Title: YARS1 – Tyrosine--tRNA ligase in Felis catus

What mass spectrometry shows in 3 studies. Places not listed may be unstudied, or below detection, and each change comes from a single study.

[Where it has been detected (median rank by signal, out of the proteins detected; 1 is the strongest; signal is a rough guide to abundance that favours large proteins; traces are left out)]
renal cortex	no. 880 of 2600 (1 study)
brain	no. 680 of 1300 (1 study)
oocytes	no. 1800 of 3200 (1 study)